TUBB8 Tubulin beta-8 chain, Oryza sativa

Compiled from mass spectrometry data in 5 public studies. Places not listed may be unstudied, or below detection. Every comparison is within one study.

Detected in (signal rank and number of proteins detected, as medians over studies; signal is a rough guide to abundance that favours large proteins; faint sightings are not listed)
- anther: no. 69 of 1700 (1 study)
- shoot (Oryza sativa with Rhizoctonia solani): no. 1100 of 4300 (1 study)
- shoot: no. 1200 of 4300 (1 study)
- leaf: no. 1800 of 7500 (3 studies, 960 to 2300)

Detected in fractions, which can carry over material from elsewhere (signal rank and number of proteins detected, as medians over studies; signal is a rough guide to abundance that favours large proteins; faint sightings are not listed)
- shoot, extracellular vesicles (Oryza sativa with Rhizoctonia solani): no. 680 of 3300 (1 study)
- shoot, extracellular vesicles: no. 890 of 3900 (1 study)